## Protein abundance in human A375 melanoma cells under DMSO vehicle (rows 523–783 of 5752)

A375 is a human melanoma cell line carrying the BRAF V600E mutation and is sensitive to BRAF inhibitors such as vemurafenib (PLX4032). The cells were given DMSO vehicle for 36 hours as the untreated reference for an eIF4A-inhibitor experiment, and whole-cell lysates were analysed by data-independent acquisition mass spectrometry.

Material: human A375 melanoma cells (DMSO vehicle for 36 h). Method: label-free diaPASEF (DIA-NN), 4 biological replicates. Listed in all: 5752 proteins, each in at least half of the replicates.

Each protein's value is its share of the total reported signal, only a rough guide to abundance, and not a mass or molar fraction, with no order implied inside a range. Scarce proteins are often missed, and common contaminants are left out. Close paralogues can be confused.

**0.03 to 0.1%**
Gene name	Accession	Description
ACAT1	P24752	Acetyl-CoA acetyltransferase, mitochondrial
ACTR2	P61160	Actin-related protein 2
AHSA1	O95433	Activator of 90 kDa heat shock protein ATPase homolog 1
AK2	P54819	Adenylate kinase 2, mitochondrial
ANP32E	Q9BTT0	Acidic leucine-rich nuclear phosphoprotein 32 family member E
APEX1	P27695	DNA repair nuclease/redox regulator APEX1
ARCN1	P48444	Coatomer subunit delta
ARF5	P84085	ADP-ribosylation factor 5
ASCC3	Q8N3C0	Activating signal cointegrator 1 complex subunit 3
ATP5MG	O75964	ATP synthase F(0) complex subunit g, mitochondrial
ATP5PB	P24539	ATP synthase peripheral stalk subunit b, mitochondrial
B4DLN1	B4DLN1	Mitochondrial dicarboxylate carrier
BCAP31	P51572	B-cell receptor-associated protein 31
BCCIP	Q9P287	BRCA2 and CDKN1A-interacting protein
C8orf33	Q9H7E9	UPF0488 protein C8orf33
CAD	P27708	Multifunctional protein CAD
CARS1	P49589	Cysteine--tRNA ligase, cytoplasmic
CBR1	P16152	Carbonyl reductase [NADPH] 1
CHORDC1	Q9UHD1	Cysteine and histidine-rich domain-containing protein 1
CNP	P09543	2',3'-cyclic-nucleotide 3'-phosphodiesterase
COLGALT1	Q8NBJ5	Procollagen galactosyltransferase 1
COPB1	P53618	Coatomer subunit beta
COX7A2	P14406	Cytochrome c oxidase subunit 7A2, mitochondrial
CPNE3	O75131	Copine-3
CT45A8/CT45A9/CT45A2/…	P0DMV1	Cancer/testis antigen family 45 member A8
CTTN	Q14247	Src substrate cortactin
CYB5R3	P00387	NADH-cytochrome b5 reductase 3
DARS2	Q6PI48	Aspartate--tRNA ligase, mitochondrial
DAZAP1	Q96EP5	DAZ-associated protein 1
DBI	P07108	Acyl-CoA-binding protein
DDX18	Q9NVP1	ATP-dependent RNA helicase DDX18
DDX6	P26196	Probable ATP-dependent RNA helicase DDX6
DNAJA1	P31689	DnaJ homolog subfamily A member 1
E5RI56	E5RI56	S-phase kinase-associated protein 1
ECH1	Q13011	Delta(3,5)-Delta(2,4)-dienoyl-CoA isomerase, mitochondrial
EFTUD2	Q15029	116 kDa U5 small nuclear ribonucleoprotein component
EIF2S3	P41091	Eukaryotic translation initiation factor 2 subunit 3
EIF3E	P60228	Eukaryotic translation initiation factor 3 subunit E
EIF3F	O00303	Eukaryotic translation initiation factor 3 subunit F
EIF3G	O75821	Eukaryotic translation initiation factor 3 subunit G
EIF3J	O75822	Eukaryotic translation initiation factor 3 subunit J
EIF3K	Q9UBQ5	Eukaryotic translation initiation factor 3 subunit K
EIF3L	Q9Y262	Eukaryotic translation initiation factor 3 subunit L
EIF4G1	Q04637	Eukaryotic translation initiation factor 4 gamma 1
FKBP2	P26885	Peptidyl-prolyl cis-trans isomerase FKBP2
FLNB	O75369	Filamin-B
GMPS	P49915	GMP synthase [glutamine-hydrolyzing]
GNB1	P62873	Guanine nucleotide-binding protein G(I)/G(S)/G(T) subunit beta-1
GNB4	Q9HAV0	Guanine nucleotide-binding protein subunit beta-4
GNG12	Q9UBI6	Guanine nucleotide-binding protein G(I)/G(S)/G(O) subunit gamma-12
H1-0	P07305	Histone H1.0
HADHA	P40939	Trifunctional enzyme subunit alpha, mitochondrial
HARS1	P12081	Histidine--tRNA ligase, cytoplasmic
HM13	Q8TCT9	Signal peptide peptidase
HNRNPUL2	Q1KMD3	Heterogeneous nuclear ribonucleoprotein U-like protein 2
IARS1	P41252	Isoleucine--tRNA ligase, cytoplasmic
KIF5B	P33176	Kinesin-1 heavy chain
LSM4	Q9Y4Z0	U6 snRNA-associated Sm-like protein LSm4
MCTS1	Q9ULC4	Malignant T-cell-amplified sequence 1
MSTO1	Q9BUK6	Protein misato homolog 1
MTPN	P58546	Myotrophin
MYO1E	Q12965	Unconventional myosin-Ie
NDUFA13	Q9P0J0	NADH dehydrogenase [ubiquinone] 1 alpha subcomplex subunit 13
NDUFA4	O00483	Cytochrome c oxidase subunit NDUFA4
NES	P48681	Nestin
NOP56	O00567	Nucleolar protein 56
PCNA	P12004	Proliferating cell nuclear antigen
PFKP	Q01813	ATP-dependent 6-phosphofructokinase, platelet type
PGLS	O95336	6-phosphogluconolactonase
PGM2	Q96G03	Phosphopentomutase
PIK3C3	Q8NEB9	Phosphatidylinositol 3-kinase catalytic subunit type 3
POLR3B	Q9NW08	DNA-directed RNA polymerase III subunit RPC2
PPP2R1A	P30153	Serine/threonine-protein phosphatase 2A 65 kDa regulatory subunit A alpha isoform
PRPF19	Q9UMS4	Pre-mRNA-processing factor 19
PSMA5	P28066	Proteasome subunit alpha type-5
PSMB4	P28070	Proteasome subunit beta type-4
PSMB6	P28072	Proteasome subunit beta type-6
PSMC1	P62191	26S proteasome regulatory subunit 4
PSMC4	P43686	26S proteasome regulatory subunit 6B
PSMD12	O00232	26S proteasome non-ATPase regulatory subunit 12
PSMD14	O00487	26S proteasome non-ATPase regulatory subunit 14
PSMD2	Q13200	26S proteasome non-ATPase regulatory subunit 2
PSPC1	Q8WXF1	Paraspeckle component 1
PUF60	Q9UHX1	Poly(U)-binding-splicing factor PUF60
RAB14	P61106	Ras-related protein Rab-14
RAC1	P63000	Ras-related C3 botulinum toxin substrate 1
RAP1A	P62834	Ras-related protein Rap-1A
RPL21	P46778	Large ribosomal subunit protein eL21
RPN1	P04843	Dolichyl-diphosphooligosaccharide--protein glycosyltransferase subunit 1
SARS1	P49591	Serine--tRNA ligase, cytoplasmic
SCRN1	Q12765	Secernin-1
SEC61B	P60468	Protein transport protein Sec61 subunit beta
SERPINB6	P35237	Serpin B6
SF3B3	Q15393	Splicing factor 3B subunit 3
SH3KBP1	Q96B97	SH3 domain-containing kinase-binding protein 1
SLC16A1	P53985	Monocarboxylate transporter 1
SLC25A10	F6RGN5	Solute carrier family 25 member 10
SLC2A1	P11166	Solute carrier family 2, facilitated glucose transporter member 1
SNRPC	P09234	U1 small nuclear ribonucleoprotein C
SNRPD2	P62316	Small nuclear ribonucleoprotein Sm D2
SP100	P23497	Nuclear autoantigen Sp-100
SRM	P19623	Spermidine synthase
SRPRB	Q9Y5M8	Signal recognition particle receptor subunit beta
SRSF5	Q13243	Serine/arginine-rich splicing factor 5
SRSF9	Q13242	Serine/arginine-rich splicing factor 9
SSB	P05455	Lupus La protein
SSRP1	Q08945	FACT complex subunit SSRP1
TALDO1	P37837	Transaldolase
TECR	Q9NZ01	Very-long-chain enoyl-CoA reductase
TIAL1	Q01085	Nucleolysin TIAR
TLN1	Q9Y490	Talin-1
TWF1	Q12792	Twinfilin-1
TXNDC12	O95881	Thioredoxin domain-containing protein 12
TXNRD1	Q16881	Thioredoxin reductase 1, cytoplasmic
UBA2	Q9UBT2	SUMO-activating enzyme subunit 2
UBAP2L	Q14157	Ubiquitin-associated protein 2-like
UBE2I	P63279	SUMO-conjugating enzyme UBC9
UBE2K	P61086	Ubiquitin-conjugating enzyme E2 K
UBE2L3	P68036	Ubiquitin-conjugating enzyme E2 L3
UBE2M	P61081	NEDD8-conjugating enzyme Ubc12
WBP11	Q9Y2W2	WW domain-binding protein 11
XPO1	O14980	Exportin-1
YWHAH	Q04917	14-3-3 protein eta

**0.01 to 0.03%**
Symbol	Protein id	Protein
ACADVL	P49748	Very long-chain specific acyl-CoA dehydrogenase, mitochondrial
ACP1	P24666	Low molecular weight phosphotyrosine protein phosphatase
ACTL6A	O96019	Actin-like protein 6A
ADSS2	P30520	Adenylosuccinate synthetase isozyme 2
AIFM1	O95831	Apoptosis-inducing factor 1, mitochondrial
ANXA11	P50995	Annexin A11
ANXA6	P08133	Annexin A6
API5	Q9BZZ5	Apoptosis inhibitor 5
ATAD3B	Q5T9A4	ATPase family AAA domain-containing protein 3B
BCL2L2	Q92843	Bcl-2-like protein 2
BRIX1	Q8TDN6	Ribosome biogenesis protein BRX1 homolog
BSG	P35613	Basigin
CALM1/CALM2/CALM3	P0DP23	Calmodulin-1
CAPNS1	P04632	Calpain small subunit 1
CARHSP1	Q9Y2V2	Calcium-regulated heat-stable protein 1
CAST	P20810	Calpastatin
CDC42	P60953	Cell division control protein 42 homolog
CDK1	P06493	Cyclin-dependent kinase 1
CNDP2	Q96KP4	Cytosolic non-specific dipeptidase
CNN3	Q15417	Calponin-3
COPB2	P35606	Coatomer subunit beta'
CSTB	P04080	Cystatin-B
CUTA	O60888	Protein CutA
CYCS	P99999	Cytochrome c
DARS1	P14868	Aspartate--tRNA ligase, cytoplasmic
DDB1	Q16531	DNA damage-binding protein 1
DDX20	Q9UHI6	Probable ATP-dependent RNA helicase DDX20
DDX27	Q96GQ7	Probable ATP-dependent RNA helicase DDX27
DNM1L	O00429	Dynamin-1-like protein
ECHS1	P30084	Enoyl-CoA hydratase, mitochondrial
EIF3D	O15371	Eukaryotic translation initiation factor 3 subunit D
EIF5B	O60841	Eukaryotic translation initiation factor 5B
ESYT1	Q9BSJ8	Extended synaptotagmin-1
EZR	P15311	Ezrin
FAM162A	Q96A26	Protein FAM162A
FDPS	P14324	Farnesyl pyrophosphate synthase
FEN1	P39748	Flap endonuclease 1
G6PD	P11413	Glucose-6-phosphate 1-dehydrogenase
GCN1	Q92616	Stalled ribosome sensor GCN1
GLRX3	O76003	Glutaredoxin-3
GLUD1	P00367	Glutamate dehydrogenase 1, mitochondrial
GNAI2	P04899	Guanine nucleotide-binding protein G(i) subunit alpha-2
GNB2	P62879	Guanine nucleotide-binding protein G(I)/G(S)/G(T) subunit beta-2
GNPDA1	P46926	Glucosamine-6-phosphate deaminase 1
GSPT1	P15170	Eukaryotic peptide chain release factor GTP-binding subunit ERF3A
H1-10	Q92522	Histone H1.10
HACD3	Q9P035	Very-long-chain (3R)-3-hydroxyacyl-CoA dehydratase 3
HADHB	P55084	Trifunctional enzyme subunit beta, mitochondrial
HAT1	A0AAG2UVM1	Histone acetyltransferase type B catalytic subunit
HK1	P19367	Hexokinase-1
HSPBP1	Q9NZL4	Hsp70-binding protein 1
HUWE1	Q7Z6Z7	E3 ubiquitin-protein ligase HUWE1
IFI16	Q16666	Gamma-interferon-inducible protein 16
IGF2BP1	Q9NZI8	Insulin-like growth factor 2 mRNA-binding protein 1
IPO7	O95373	Importin-7
ITPA	Q9BY32	Inosine triphosphate pyrophosphatase
KPNA1	P52294	Importin subunit alpha-5
KPNA2	P52292	Importin subunit alpha-1
LAMP2	P13473	Lysosome-associated membrane glycoprotein 2
LARS1	Q9P2J5	Leucine--tRNA ligase, cytoplasmic
LMNB2	Q03252	Lamin-B2
LONP1	K7EJE8	Lon protease homolog, mitochondrial
LSM2	Q9Y333	U6 snRNA-associated Sm-like protein LSm2
LYAR	Q9NX58	Cell growth-regulating nucleolar protein
LYPLA1	O75608	Acyl-protein thioesterase 1
MACROH2A1	O75367	Core histone macro-H2A.1
MCM3	P25205	DNA replication licensing factor MCM3
MGST1	P10620	Microsomal glutathione S-transferase 1
MOGS	Q13724	Mannosyl-oligosaccharide glucosidase
MTA2	O94776	Metastasis-associated protein MTA2
MTDH	Q86UE4	Protein LYRIC
MYG1	Q9HB07	MYG1 exonuclease
MYH10	P35580	Myosin-10
NASP	P49321	Nuclear autoantigenic sperm protein
NDUFS3	O75489	NADH dehydrogenase [ubiquinone] iron-sulfur protein 3, mitochondrial
NDUFV2	P19404	NADH dehydrogenase [ubiquinone] flavoprotein 2, mitochondrial
NSFL1C	Q9UNZ2	NSFL1 cofactor p47
NSUN2	Q08J23	RNA cytosine C(5)-methyltransferase NSUN2
NUDT21	O43809	Cleavage and polyadenylation specificity factor subunit 5
PAFAH1B1	P43034	Platelet-activating factor acetylhydrolase IB subunit beta
PAGE5	Q96GU1	P antigen family member 5
PCMT1	P22061	Protein-L-isoaspartate(D-aspartate) O-methyltransferase
PCNP	Q8WW12	PEST proteolytic signal-containing nuclear protein
PDHB	P11177	Pyruvate dehydrogenase E1 component subunit beta, mitochondrial
PDLIM1	O00151	PDZ and LIM domain protein 1
PES1	O00541	Pescadillo homolog
PFDN4	Q9NQP4	Prefoldin subunit 4
PLAA	Q9Y263	Phospholipase A-2-activating protein
PLIN3	O60664	Perilipin-3
PNP	P00491	Purine nucleoside phosphorylase
PPP1CC	P36873	Serine/threonine-protein phosphatase PP1-gamma catalytic subunit
PRMT5	O14744	Protein arginine N-methyltransferase 5
PRPF8	Q6P2Q9	Pre-mRNA-processing-splicing factor 8
PSIP1	O75475	PC4 and SFRS1-interacting protein
PSMA3	P25788	Proteasome subunit alpha type-3
PSMC5	P62195	26S proteasome regulatory subunit 8
PSMC6	P62333	26S proteasome regulatory subunit 10B
PSMD1	Q99460	26S proteasome non-ATPase regulatory subunit 1
PSMD13	Q9UNM6	26S proteasome non-ATPase regulatory subunit 13
PSMD7	P51665	26S proteasome non-ATPase regulatory subunit 7
QARS1	P47897	Glutamine--tRNA ligase
RAB2A	P61019	Ras-related protein Rab-2A
RAP1B	P61224	Ras-related protein Rap-1b
RBM39	Q14498	RNA-binding protein 39
RNH1	P13489	Ribonuclease inhibitor
RO60	P10155	RNA-binding protein RO60
RPA3	P35244	Replication protein A 14 kDa subunit
RRP12	Q5JTH9	RRP12-like protein
S100A16	Q96FQ6	Protein S100-A16
S100A6	P06703	Protein S100-A6
SEPTIN7	Q16181	Septin-7
SEPTIN9	Q9UHD8	Septin-9
SERPINE2	P07093	Glia-derived nexin
SF3A1	Q15459	Splicing factor 3A subunit 1
SF3B5	Q9BWJ5	Splicing factor 3B subunit 5
SFXN1	Q9H9B4	Sideroflexin-1
SNRNP200	O75643	U5 small nuclear ribonucleoprotein 200 kDa helicase
SNRPA1	P09661	U2 small nuclear ribonucleoprotein A'
SNRPB2	P08579	U2 small nuclear ribonucleoprotein B''
SPTAN1	Q13813	Spectrin alpha chain, non-erythrocytic 1
SPTBN1	Q01082	Spectrin beta chain, non-erythrocytic 1
SRI	P30626	Sorcin
SRSF10	O75494	Serine/arginine-rich splicing factor 10
SSR4	P51571	Translocon-associated protein subunit delta
STOM	P27105	Stomatin
SUCLA2	Q9P2R7	Succinate--CoA ligase [ADP-forming] subunit beta, mitochondrial
SURF4	O15260	Surfeit locus protein 4
TARBP1	Q13395	tRNA (guanosine(18)-2'-O)-methyltransferase TARBP1
TFAM	Q00059	Transcription factor A, mitochondrial
THRAP3	Q9Y2W1	Thyroid hormone receptor-associated protein 3
TIMM13	Q9Y5L4	Mitochondrial import inner membrane translocase subunit Tim13
TNPO1	Q92973	Transportin-1
TNS3	Q68CZ2	Tensin-3
TOMM34	Q15785	Mitochondrial import receptor subunit TOM34
TPM2	P07951	Tropomyosin beta chain
URM1	Q9BTM9	Ubiquitin-related modifier 1
VPS13C	Q709C8	Intermembrane lipid transfer protein VPS13C
XRN2	Q9H0D6	5'-3' exoribonuclease 2